# Os05g0463500 (Os05g0463500 protein) in Oryza sativa

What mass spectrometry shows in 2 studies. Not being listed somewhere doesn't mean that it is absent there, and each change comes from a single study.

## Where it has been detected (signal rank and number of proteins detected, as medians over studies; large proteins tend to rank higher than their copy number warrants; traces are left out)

shoot (Oryza sativa with Rhizoctonia solani); no. 2800 of 4300 (1 study)
shoot; no. 2800 of 4300 (1 study)
leaf; no. 3900 of 6200 (1 study)